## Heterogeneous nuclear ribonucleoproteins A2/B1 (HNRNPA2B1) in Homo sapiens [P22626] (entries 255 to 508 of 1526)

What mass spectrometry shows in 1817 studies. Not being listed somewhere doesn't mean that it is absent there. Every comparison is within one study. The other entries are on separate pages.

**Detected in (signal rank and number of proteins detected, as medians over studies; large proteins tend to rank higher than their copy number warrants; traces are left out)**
SK-N-SH cells (Homo sapiens with Severe acute respiratory syndrome coronavirus 2) [no. 35 of 4600 (1 study)]
A431 cells [no. 40 of 6200 (4 studies, 15 to 81)]
MIA PaCa-2 cells [no. 37 of 5100 (13 studies, middle half 26 to 48)]
SK-BR-3 cells [no. 39 of 5600 (3 studies, 20 to 610)]
induced regulatory T cells [no. 31 of 3500 (1 study)]
diffuse intrinsic pontine glioma cells [no. 27 of 2600 (1 study)]
HEK293A cells [no. 35 of 4400 (1 study)]
DLD-1 cells [no. 33 of 3800 (9 studies, middle half 28 to 43)]
astrocytes (Homo sapiens with Severe acute respiratory syndrome coronavirus 2) [no. 40 of 5600 (1 study)]
breast cell lines [no. 26 of 2300 (1 study)]
CD3+ T cells [no. 30 of 3100 (1 study)]
Huh7 cells (Homo sapiens with Severe acute respiratory syndrome coronavirus 2) [no. 42 of 5900 (2 studies, 35 to 48)]
A549-ACE2 cells (Homo sapiens with Severe acute respiratory syndrome coronavirus 2) [no. 41 of 5700 (3 studies, 18 to 180)]
iPSC-derived dopaminergic neurons [no. 51 of 8800 (1 study)]
neural stem cells [no. 50 of 8400 (2 studies, 18 to 82)]
Calu-3 cells (Homo sapiens with Severe acute respiratory syndrome coronavirus 2) [no. 47 of 7400 (4 studies, 16 to 200)]
MOLT-4 cells [no. 41 of 5600 (2 studies, 22 to 60)]
A431/CCKBR cells [no. 33 of 3500 (1 study)]
cortical organoids [no. 39 of 4800 (5 studies, 23 to 150)]
activated CD4+ T cells [no. 33 of 3400 (1 study)]
OE33 cells [no. 38 of 4600 (2 studies, 26 to 51)]
SUM159PT cells [no. 42 of 5600 (6 studies, 5 to 500)]
glioma stem cells [no. 48 of 7000 (3 studies, 14 to 57)]
pancreatic neuroendocrine neoplasm [no. 48 of 7000 (1 study)]
iPSC-derived astrocytes (Homo sapiens with JC polyomavirus) [no. 50 of 7600 (1 study)]
QBI-293 cells [no. 48 of 7000 (1 study)]
SK-N-BE(2) cells (Homo sapiens with Human alphaherpesvirus 3) [no. 43 of 5600 (1 study)]
KBM-7 cells [no. 50 of 7500 (1 study)]
KURAMOCHI cells [no. 41 of 5100 (1 study)]
NT2-D1 cells [no. 40 of 4800 (1 study)]
NALM-6 cells [no. 52 of 8100 (1 study)]
PNT1A cells [no. 42 of 5300 (1 study)]
A-498 cells [no. 42 of 5300 (2 studies, 39 to 46)]
pluripotent stem cells [no. 44 of 5600 (1 study)]
Caco-2 cells (Homo sapiens with Severe acute respiratory syndrome coronavirus 2) [no. 42 of 5100 (4 studies, 30 to 85)]
Patu-T cells [no. 31 of 2800 (1 study)]
liver sinusoidal endothelial cells [no. 49 of 6800 (1 study)]
PANC-1 cells [no. 36 of 3800 (10 studies, middle half 32 to 54)]
DKFZ-BT66 cells [no. 45 of 5700 (1 study)]
A549 cells (Homo sapiens with Influenza A virus) [no. 50 of 7100 (4 studies, 20 to 64)]
RMG-1 cells [no. 30 of 2500 (1 study)]
CD4+ T cells [no. 31 of 2700 (5 studies, 13 to 63)]
DKFZ-BT40 cells [no. 45 of 5600 (1 study)]
HPAF-II cells [no. 37 of 3800 (2 studies, 31 to 43)]
KM12SM cells [no. 49 of 6700 (1 study)]
KM12 cells [no. 44 of 5500 (2 studies, 22 to 67)]
Purkinje cells [no. 35 of 3400 (1 study)]
dermal lymphatic endothelial cells [no. 41 of 4600 (1 study)]
cortical neurons [no. 28 of 2200 (1 study)]
MUTZ-3 cells [no. 39 of 4200 (1 study)]
prostate cancer organoids [no. 51 of 7100 (1 study)]
SCC13 cells [no. 40 of 4400 (1 study)]
A549-ACE2 cells (Homo sapiens with Severe acute respiratory syndrome-related coronavirus) [no. 46 of 5700 (1 study)]
Mast97 cells [no. 57 of 8700 (1 study)]
HBLAK cells [no. 30 of 2400 (1 study)]
SCC-25 cells [no. 35 of 3300 (1 study)]
ACHN cells [no. 36 of 3400 (1 study)]
dentate gyrus [no. 43 of 4900 (1 study)]
Huh7 cells (Homo sapiens with MERS coronavirus) [no. 51 of 6900 (1 study)]
stem cell-derived cerebral organoids [no. 46 of 5600 (1 study)]
2102Ep cells [no. 35 of 3200 (1 study)]
CaOV3 cells [no. 44 of 5000 (1 study)]
bone marrow [no. 38 of 3800 (2 studies, 15 to 62)]
H1688 cells [no. 29 of 2200 (1 study)]
CD4+CCR6+ T cells [no. 44 of 5000 (1 study)]
dermal microvascular endothelial cells [no. 51 of 6700 (2 studies, 35 to 67)]
MCF7 cells [no. 40 of 4100 (38 studies, middle half 28 to 58)]
ECRF24 cells [no. 36 of 3300 (1 study)]
induced neurons [no. 48 of 5900 (5 studies, 15 to 770)]
AMO-1 cells [no. 40 of 3900 (2 studies, 36 to 43)]
kidney endothelial cells [no. 58 of 8500 (1 study)]
Huh7 xenograft tumor (Homo sapiens with Mus musculus) [no. 42 of 4400 (1 study)]
SQ20B cells [no. 36 of 3200 (1 study)]
U251 cells [no. 47 of 5400 (3 studies, 23 to 51)]
lung tumor [no. 44 of 4700 (5 studies, 17 to 210)]
brain endothelial cells [no. 59 of 8500 (1 study)]
PANC-1 and stellate cell co-culture [no. 30 of 2200 (1 study)]
OVCAR-8 cells [no. 50 of 6000 (3 studies, 43 to 52)]
SW480 and SW620 cells [no. 39 of 3700 (1 study)]
786-O cells [no. 26 of 1600 (3 studies, 17 to 60)]
WM-266-4 cells [no. 32 of 2500 (1 study)]
colorectal cancer organoids [no. 44 of 4600 (4 studies, 31 to 320)]
BT-474 cells [no. 50 of 5800 (4 studies, 27 to 480)]
C1R cells [no. 31 of 2200 (1 study)]
Ishikawa cells [no. 48 of 5400 (2 studies, 32 to 64)]
H4 cells [no. 47 of 5100 (1 study)]
N/TERT keratinocytes [no. 45 of 4700 (1 study)]
MKN cells [no. 31 of 2200 (1 study)]
U1 cells (Homo sapiens with Human immunodeficiency virus 1) [no. 53 of 6400 (1 study)]
1321N1 cells [no. 69 of 11000 (1 study)]
A1847 cells [no. 44 of 4400 (1 study)]
RERF-LC-KJ cells [no. 38 of 3300 (1 study)]
T47D cells [no. 44 of 4300 (8 studies, middle half 26 to 95)]
skin tumor [no. 40 of 3500 (2 studies, 28 to 51)]
SUIT-2 cells [no. 32 of 2300 (2 studies)]
NCI-H660 cells [no. 65 of 9500 (1 study)]
TEX cells [no. 55 of 6800 (1 study)]
embryoid bodies [no. 57 of 7200 (1 study)]
T2 cells [no. 46 of 4700 (1 study)]
BT40 cells [no. 46 of 4600 (1 study)]
MDA-MB-231 cells [no. 44 of 4100 (40 studies, middle half 30 to 56)]
patient-derived tumoroids [no. 55 of 6600 (1 study)]
AsPC-1 cells [no. 43 of 4000 (3 studies, 35 to 170)]
U-87 MG cells [no. 49 of 5200 (4 studies, 25 to 880)]
LNCaP AI cells [no. 56 of 6700 (1 study)]
PC-3 and PC-3M cells [no. 35 of 2600 (1 study)]
regulatory T cells [no. 38 of 3100 (1 study)]
breast tumor [no. 39 of 3200 (9 studies, middle half 26 to 66)]
NCH82 cells [no. 35 of 2600 (1 study)]
CHLA-266 cells [no. 36 of 2700 (1 study)]
A549-ACE2 cells [no. 52 of 5700 (3 studies, 19 to 160)]
pancreatic islets [no. 44 of 4100 (4 studies, 26 to 67)]
HepAD38 cells [no. 46 of 4400 (1 study)]
WM239A cells [no. 59 of 7200 (1 study)]
MelJuSo cells [no. 50 of 5000 (2 studies, 26 to 73)]
head and neck squamous cell carcinoma tumor [no. 67 of 9200 (1 study)]
pancreatic β-like cell spheroids [no. 34 of 2400 (1 study)]
BT12 cells [no. 34 of 2400 (1 study)]
cytotrophoblast progenitor cells [no. 38 of 2900 (1 study)]
cardiac organoids [no. 51 of 5200 (2 studies, 27 to 75)]
lung endothelial cells [no. 65 of 8500 (1 study)]
KM12L4a cells [no. 53 of 5600 (1 study)]
U2OS cells [no. 49 of 4800 (20 studies, middle half 25 to 87)]
HUVEC [no. 55 of 6000 (7 studies, 19 to 330)]
HL-60 cells [no. 48 of 4600 (6 studies, 24 to 250)]
H226 cells [no. 40 of 3100 (1 study)]
peripheral blood mononuclear cells [no. 55 of 5900 (5 studies, 14 to 100)]
HCT116 cells [no. 51 of 5100 (34 studies, middle half 32 to 85)]
ascending colon [no. 34 of 2300 (1 study)]
lentoid bodies [no. 67 of 8700 (1 study)]
LN-229 cells [no. 32 of 2000 (2 studies, 23 to 41)]
hTERT RPE-1 cells [no. 61 of 7100 (3 studies, 56 to 160)]
iPSC-derived neural stem cells [no. 28 of 1500 (1 study)]
ovarian tumor [no. 62 of 7300 (3 studies, 41 to 130)]
GAMG cells [no. 60 of 7000 (2 studies, 35 to 86)]
NCI-H23 cells [no. 54 of 5400 (2 studies, 38 to 69)]
exocrine pancreas parenchyma [no. 36 of 2500 (1 study)]
HK-2 cells (Homo sapiens with Severe acute respiratory syndrome coronavirus 2) [no. 48 of 4300 (1 study)]
MEL202 R625G-DEG cells [no. 65 of 7900 (1 study)]
NCI-H838 cells [no. 41 of 3100 (1 study)]
C3A cells [no. 43 of 3400 (1 study)]
HPAC cells [no. 36 of 2400 (3 studies, 36 to 210)]
RPTEC/TERT1 cells [no. 42 of 3300 (2 studies, 40 to 45)]
cultured adipocytes [no. 57 of 6000 (1 study)]
H1299 cells [no. 63 of 7300 (3 studies, 48 to 440)]
iPSC-derived cardioids [no. 50 of 4600 (1 study)]
HaCaT cells [no. 36 of 2300 (10 studies, middle half 26 to 54)]
Hs 578T cells [no. 56 of 5600 (2 studies, 46 to 65)]
colorectal tumor [no. 47 of 4000 (5 studies, 34 to 87)]
AC16 cells [no. 60 of 6500 (2 studies, 50 to 70)]
craniopharyngioma [no. 45 of 3600 (1 study)]
HBEC3-KT cells [no. 51 of 4600 (1 study)]
MCF10A cells [no. 44 of 3400 (11 studies, middle half 28 to 58)]
UM-UC-3 cells [no. 48 of 4100 (2 studies, 39 to 58)]
AC16 cells (Homo sapiens with Severe acute respiratory syndrome coronavirus 2) [no. 50 of 4400 (1 study)]
THP-1 macrophages [no. 43 of 3200 (11 studies, middle half 29 to 94)]
microglia [no. 65 of 7200 (1 study)]
BT-549 cells [no. 59 of 5900 (4 studies, 34 to 130)]
iPSC-derived neural stem cells (Homo sapiens with Zika virus) [no. 30 of 1500 (1 study)]
midbrain organoids [no. 52 of 4400 (2 studies, 33 to 70)]
pancreatic duct-like organoids [no. 56 of 5200 (2 studies, 38 to 74)]
MAST109 cells [no. 73 of 8700 (1 study)]
SiHa cells (Homo sapiens with Human papillomavirus type 16) [no. 49 of 3900 (1 study)]
embryo [no. 27 of 1200 (1 study)]
Huh7 cells (Homo sapiens with SARS coronavirus) [no. 63 of 6500 (1 study)]
low-grade serous ovarian carcinoma cell lines [no. 58 of 5500 (1 study)]
exocrine pancreas [no. 60 of 5800 (2 studies, 22 to 98)]
brain microvascular endothelial cells [no. 55 of 4900 (5 studies, 40 to 64)]
monocytes [no. 42 of 2900 (4 studies, 23 to 48)]
Caco-2 cells [no. 53 of 4500 (7 studies, 39 to 550)]
GSC456 glioblastoma stem cells [no. 66 of 7000 (1 study)]
iPSC-derived skeletal muscle cells [no. 27 of 1200 (1 study)]
KGN cells [no. 51 of 4100 (3 studies, 48 to 60)]
Hep3B2.1-7 cells [no. 65 of 6600 (1 study)]
EGI-1 cells [no. 61 of 5800 (1 study)]
PL45 cells [no. 40 of 2500 (1 study)]
glioblastoma [no. 47 of 3400 (8 studies, middle half 39 to 71)]
transplanted colon organoids [no. 55 of 4700 (1 study)]
cardiac endothelial cells [no. 74 of 8400 (1 study)]
naive pluripotent stem cells [no. 53 of 4300 (1 study)]
SUIT-2.028 cells [no. 34 of 1700 (1 study)]
valve interstitial cells [no. 71 of 7600 (1 study)]
enteroids [no. 65 of 6300 (1 study)]
monocyte-derived mature dendritic cells (Homo sapiens with Human alphaherpesvirus 2) [no. 51 of 3900 (1 study)]
endothelial colony forming cells [no. 75 of 8300 (1 study)]
Huh7 cells (Homo sapiens with Zika virus) [no. 35 of 1800 (1 study)]
mature monocyte-derived dendritic cells (Homo sapiens with human herpesvirus 2) [no. 51 of 3800 (1 study)]
liver endothelial cells [no. 76 of 8400 (1 study)]
bronchial epithelial cells (Homo sapiens with Severe acute respiratory syndrome-related coronavirus) [no. 61 of 5400 (1 study)]
MO3.13 cells [no. 36 of 1800 (4 studies, 15 to 110)]
THP-1 cells (Homo sapiens with Mycobacterium marinum) [no. 46 of 3100 (1 study)]
metastatic tumor [no. 38 of 2100 (1 study)]
HPDE cells [no. 42 of 2500 (1 study)]
UMRC-2 cells [no. 41 of 2400 (1 study)]
bone marrow plasma cells [no. 59 of 4900 (2 studies, 49 to 69)]
A549 cells [no. 66 of 6200 (31 studies, middle half 46 to 110)]
monocytes (Homo sapiens with Zika virus) [no. 45 of 2800 (1 study)]
NUGC cells [no. 40 of 2200 (1 study)]
ovarian carcinoma [no. 56 of 4400 (1 study)]
granulosa cells [no. 54 of 4000 (4 studies, 47 to 56)]
mature monocyte-derived dendritic cells (Homo sapiens with human herpesvirus 1) [no. 52 of 3800 (1 study)]
monocyte-derived mature dendritic cells [no. 53 of 3900 (1 study)]
H1944 cells [no. 44 of 2700 (1 study)]
lung airway cells [no. 33 of 1500 (1 study)]
honeycomb cyst airway [no. 51 of 3500 (1 study)]
bronchial epithelial cells (Homo sapiens with Severe acute respiratory syndrome coronavirus 2) [no. 63 of 5400 (1 study)]
mature monocyte-derived dendritic cells [no. 53 of 3800 (1 study)]
colon organoids [no. 50 of 3300 (3 studies, 32 to 390)]
monocyte-derived mature dendritic cells (Homo sapiens with Human alphaherpesvirus 1) [no. 54 of 3900 (1 study)]
WPMY-1 cells [no. 48 of 3100 (1 study)]
KCNR cells [no. 81 of 8700 (1 study)]
JJN-3 cells [no. 80 of 8400 (1 study)]
astrocytes [no. 55 of 4000 (3 studies, 45 to 76)]
BJ-5ta cells [no. 70 of 6400 (1 study)]
H1792 cells [no. 47 of 2900 (1 study)]
PC-3 cells [no. 63 of 5200 (11 studies, middle half 44 to 110)]
H1975 cells [no. 48 of 3000 (1 study)]
low-density neutrophils [no. 50 of 3200 (1 study)]
SK-OV-3 cells [no. 52 of 3400 (6 studies, 30 to 160)]
meibomian gland carcinoma cells [no. 54 of 3800 (1 study)]
giant cell tumor of bone cells [no. 74 of 7000 (1 study)]
thyroid gland [no. 56 of 4000 (3 studies, 56 to 63)]
oral squamous cell carcinoma [no. 60 of 4600 (1 study)]
GP2d cells [no. 70 of 6200 (1 study)]
luminal progenitor cells [no. 68 of 5800 (1 study)]
jejunal enteroids [no. 73 of 6700 (1 study)]
SKOV3-IP1 cells [no. 71 of 6300 (1 study)]
SW1463 cells [no. 83 of 8600 (1 study)]
Huh7 cells (Homo sapiens with Poliovirus) [no. 38 of 1800 (1 study)]
KM12C cells [no. 74 of 6800 (1 study)]
lung alveoli [no. 37 of 1700 (1 study)]
iPSC-derived cortical neurons [no. 66 of 5500 (2 studies, 16 to 120)]
iPSC-derived neural stem cells (Homo sapiens with Dengue virus) [no. 35 of 1500 (1 study)]
BPH1 cells [no. 36 of 1600 (1 study)]
OV81.2 cells [no. 77 of 7200 (1 study)]
umbilical vein endothelial cells [no. 59 of 4100 (6 studies, 29 to 94)]
maternal-fetal contact region [no. 32 of 1200 (1 study)]
limbal epithelial stem cells [no. 59 of 4100 (1 study)]
A549 cells (Homo sapiens with Severe acute respiratory syndrome coronavirus 2) [no. 59 of 4100 (4 studies, 49 to 190)]
induced hepatocytes [no. 71 of 5900 (1 study)]
SW1710 cells [no. 47 of 2500 (1 study)]
CHP-212 cells [no. 41 of 1900 (1 study)]
SK-N-BE(2) cells [no. 76 of 6600 (2 studies, 17 to 140)]
iPSC-derived midbrain dopaminergic neurons [no. 78 of 6800 (2 studies, 66 to 90)]
pelvis [no. 70 of 5400 (1 study)]
osteosarcoma cells [no. 80 of 7100 (1 study)]
blood outgrowth endothelial cells [no. 88 of 8300 (1 study)]
SNU-387 cells [no. 77 of 6300 (2 studies, 60 to 94)]
BT-20 cells [no. 76 of 6000 (2 studies, 31 to 120)]
HGEK-16 gingival keratinocytes (Homo sapiens with Aggregatibacter aphrophilus) [no. 56 of 3300 (1 study)]
adipose-derived stem cells [no. 54 of 3100 (1 study)]
small airway [no. 50 of 2600 (1 study)]
HFF-1 cells [no. 67 of 4700 (4 studies, 43 to 110)]
VM-Cub-1 cells [no. 48 of 2400 (1 study)]